== Nuclear pore-enriched fraction of human DLD-1 cells with auxin-degradable NXF1, untreated (label-free) [1-324 of 2272] ==

NXF1 is the main receptor that carries bulk messenger RNA through the nuclear pore, working with its partner NXT1. These DLD-1 colorectal cancer cells express endogenous NXF1 fused to an auxin-inducible degron; this sample is from untreated cells. Nuclear pore-containing material was enriched by on-plate extraction with Triton X-100, low SDS and RNase and elution with Empigen BB.

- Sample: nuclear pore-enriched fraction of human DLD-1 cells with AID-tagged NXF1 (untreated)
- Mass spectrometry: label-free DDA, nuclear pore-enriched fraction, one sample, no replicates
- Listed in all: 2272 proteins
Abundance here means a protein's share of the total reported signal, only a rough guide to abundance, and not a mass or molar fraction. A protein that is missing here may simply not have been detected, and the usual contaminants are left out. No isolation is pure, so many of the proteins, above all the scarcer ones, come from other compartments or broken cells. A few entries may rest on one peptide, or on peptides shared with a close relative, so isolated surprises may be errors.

PLEC: 5%; RCC2: 4.4%; LMNA: 3.8%; GAPDH: 3.6%; SFPQ: 2.5%; PARP1: 2.4%; NONO: 2.1%; LMNB1: 1.7%; AHNAK: 1.7%.
DSP: 1.6%; FLNA: 1.4%; HNRNPL: 1.2%; HNRNPA3: 1.1%; LMNB2: 1.1%; HNRNPA1: 1%; DDX5: 0.97%; HNRNPU: 0.89%; HNRNPC: 0.8%.
HNRNPA2B1: 0.73%; SPTBN1: 0.73%; LRWD1: 0.73%; SPTAN1: 0.67%; SMCHD1: 0.67%; SYNCRIP: 0.66%; NOP56: 0.66%; NPM1: 0.63%; DDX21: 0.6%.
TPR: 0.59%; MISP: 0.59%; SEPTIN9: 0.58%; DEK: 0.55%; DDX17: 0.53%; ILF3: 0.51%; LIMA1: 0.48%; KHDRBS1: 0.47%; HNRNPR: 0.47%.
FUS: 0.45%; PTBP1: 0.45%; RBM14: 0.41%; FLNB: 0.41%; CORO1C: 0.4%; DSG2: 0.4%; RANBP2: 0.38%; MKI67: 0.38%; TOP2A: 0.38%.
CHD4: 0.37%; MCM3: 0.36%; SMC3: 0.36%; PSPC1: 0.36%; NOLC1: 0.36%; CTTN: 0.36%; PRPF8: 0.33%; ALDOA: 0.31%; SNRNP200: 0.31%.
TCOF1: 0.3%; HSPA8: 0.3%; MAP4: 0.3%; HNRNPA0: 0.3%; THOC2: 0.29%; DNMT1: 0.29%; SMC1A: 0.29%; PPIB: 0.29%; PKP2: 0.29%.
HMGB2: 0.29%; SRSF3: 0.28%; HCFC1: 0.27%; MYH9: 0.27%; PPIA: 0.26%; PRDX1: 0.26%; PSIP1: 0.26%; MCM4: 0.26%; EWSR1: 0.24%.
MCM6: 0.24%; TJP1: 0.24%; MCM2: 0.23%; CNN3: 0.23%; ACIN1: 0.22%; BUB3: 0.22%; SNRNP70: 0.22%; MYO1B: 0.22%; JUP: 0.21%.
RBBP7: 0.21%; SAFB: 0.21%; LMO7: 0.21%; DHX15: 0.21%; ARID1A: 0.2%; NUP133: 0.2%; SMARCC1: 0.2%; EFTUD2: 0.2%; DHX9: 0.19%.
PDCD11: 0.19%; EZR: 0.18%; ACTG1: 0.18%; MCM5: 0.18%; RALY: 0.18%; LAD1: 0.18%; HMGA1: 0.18%; HNRNPK: 0.17%; TAF15: 0.17%.
HMGB1: 0.17%; MYO1C: 0.17%; SEPTIN11: 0.17%; MCM7: 0.17%; ARPC1B: 0.17%; ALDH18A1: 0.17%; NOP58: 0.17%; SUPT16H: 0.17%; RECQL: 0.17%.
MDH2: 0.17%; ACTR2: 0.17%; NCL: 0.16%; ILF2: 0.16%; PPL: 0.16%; RBMX: 0.16%; CGN: 0.16%; PCNA: 0.16%; NUP153: 0.16%.
SSRP1: 0.16%; TBL3: 0.16%; NUMA1: 0.15%; RAE1: 0.15%; CORO1B: 0.15%; HSPA5: 0.15%; WDR36: 0.15%; NUP214: 0.15%; PRPF19: 0.15%.
EPRS1: 0.15%; CKAP4: 0.15%; TOP1: 0.15%; FBL: 0.14%; SUB1: 0.14%; APEX1: 0.14%; DDX3X: 0.14%; THRAP3: 0.13%; PRPF40A: 0.13%.
TRIM28: 0.13%; MPRIP: 0.13%; SEPTIN7: 0.13%; ABCF1: 0.13%; TUBB: 0.13%; NUP98: 0.13%; CORO1A: 0.13%; UBTF: 0.13%; RRP9: 0.13%.
HSD17B4: 0.13%; ADNP: 0.13%; TASOR2: 0.13%; ADD1: 0.12%; MTA2: 0.12%; ACTB: 0.12%; CAPZB: 0.12%; LIG3: 0.12%; SMARCA4: 0.12%.
NUP160: 0.12%; SF3B3: 0.12%; PKP3: 0.12%; SEPTIN2: 0.11%; DNM2: 0.11%; EIF2A: 0.11%; SMARCA5: 0.11%; CBX5: 0.11%; RBM25: 0.11%.
CAPZA1: 0.11%; BAZ1A: 0.11%; SRRM2: 0.11%; SF3B2: 0.11%; CD2AP: 0.11%; THOC1: 0.11%; TCERG1: 0.11%; BAIAP2: 0.11%; PWP2: 0.11%.
TOP2B: 0.11%; LUZP1: 0.1%; RUVBL1: 0.1%; KDM1A: 0.1%; WDR3: 0.1%; MTHFD1: 0.1%; HDAC1: 0.1%; RBBP4: 0.1%; EML4: 0.1%.
RAD50: 0.1%; NUP93: 0.098%; RRBP1: 0.097%; NOP2: 0.096%; WDR43: 0.095%; YLPM1: 0.095%; DDX23: 0.094%; PDS5B: 0.093%; SF3B1: 0.093%.
SMC5: 0.092%; GPRC5A: 0.092%; PKM: 0.092%; RFC1: 0.091%; SUPT6H: 0.091%; SAFB2: 0.091%; NUP62: 0.089%; ACTR3: 0.088%; SMARCE1: 0.088%.
SMARCC2: 0.087%; SVIL: 0.086%; NUP205: 0.086%; POLR1A: 0.086%; CPSF1: 0.086%; EPS8: 0.085%; CEBPZ: 0.084%; SIPA1L1: 0.084%; ZFR: 0.083%.
HNRNPLL: 0.083%; CIRBP: 0.082%; ZNF638: 0.082%; ACTL6A: 0.082%; WDR5: 0.081%; GATAD2A: 0.081%; VRK1: 0.08%; KTN1: 0.08%; PUF60: 0.08%.
CSRP1: 0.08%; TJP2: 0.08%; TMPO: 0.079%; ARPC1A: 0.079%; RIF1: 0.079%; CHAMP1: 0.078%; WDR33: 0.078%; HNRNPD: 0.077%; NUP155: 0.076%.
CPSF6: 0.076%; RACK1: 0.076%; NUP188: 0.074%; MYO1D: 0.074%; CRYZ: 0.074%; TP53BP1: 0.073%; DYNC1H1: 0.072%; PHLDB2: 0.072%; MACF1: 0.07%.
ZC3H11A: 0.07%; SNRNP40: 0.07%; RBBP6: 0.069%; UACA: 0.069%; NUP54: 0.069%; RAD21: 0.069%; SNW1: 0.068%; USP39: 0.068%; BAIAP2L1: 0.068%.
MTREX: 0.067%; HDAC2: 0.067%; ADD3: 0.066%; THOC5: 0.065%; EP400: 0.065%; CPSF7: 0.065%; NUP88: 0.065%; NAT10: 0.065%; POGZ: 0.064%.
AATF: 0.064%; SEH1L: 0.064%; PRPF6: 0.063%; KIF4A: 0.063%; UHRF1: 0.063%; PBRM1: 0.063%; HEATR1: 0.063%; SRBD1: 0.062%; FKBP3: 0.062%.
CRYBG1: 0.062%; RBM39: 0.061%; NUP107: 0.061%; BCLAF1: 0.061%; NIP7: 0.061%; CD59: 0.06%; BRD2: 0.06%; DKC1: 0.06%; HNRNPAB: 0.06%.
PNKP: 0.06%; GTF3C4: 0.06%; NUP35: 0.059%; FAM98B: 0.059%; BRD4: 0.059%; DIDO1: 0.058%; KIF2C: 0.058%; RBM15: 0.058%; XRCC1: 0.058%.
SART1: 0.058%; MORC2: 0.057%; NUP50: 0.057%; NUP37: 0.057%; SRRM1: 0.056%; NUP58: 0.056%; CTNND1: 0.056%; XRN2: 0.056%; PA2G4: 0.056%.
SMU1: 0.056%; DDB1: 0.056%; CLTC: 0.055%; GDF15: 0.055%; PPHLN1: 0.055%; KIF2A: 0.054%; EXOSC10: 0.054%; FLOT1: 0.053%; NCOA5: 0.053%.
GATAD2B: 0.053%; GRHL2: 0.052%; NT5E: 0.052%; SF1: 0.052%; MRE11: 0.052%; RCC1: 0.052%; ZMYM2: 0.051%; ZNF207: 0.051%; SIN3A: 0.051%.
SEC13: 0.05%; MED14: 0.05%; SMC6: 0.05%; RPSA: 0.05%; WDR1: 0.05%; RANGAP1: 0.05%; THOC3: 0.049%; CHD8: 0.049%; AP2B1: 0.048%.
GTF3C1: 0.048%; CSTF1: 0.048%; CSRP2: 0.047%; MED1: 0.047%; CDC5L: 0.047%; THOC6: 0.046%; PNN: 0.046%; PCF11: 0.046%; PPP1R10: 0.046%.

Plectin, RCC2, lamins, GAPDH and paraspeckle proteins SFPQ and NONO are the most abundant entries, and nucleoporins TPR and RANBP2 also rank high. Proliferation and chromatin proteins such as Ki-67, TOP2A and MCM3 indicate nuclear matrix and chromatin carry-over, so the fraction is an enrichment rather than purified pores.